Title: CG18479 (protein-tyrosine-phosphatase) in Drosophila melanogaster

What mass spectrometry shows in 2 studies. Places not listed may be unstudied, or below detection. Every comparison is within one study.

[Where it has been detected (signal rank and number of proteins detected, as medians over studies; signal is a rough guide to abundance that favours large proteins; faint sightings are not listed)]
prepupa [rank 2000 of 6900 (1 study)]
larva [rank 2000 of 5000 (1 study)]

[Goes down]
P. entomophila infection (16 h) vs uninfected [dissected guts of adult male Drosophila melanogaster]: 1.5x (n=5)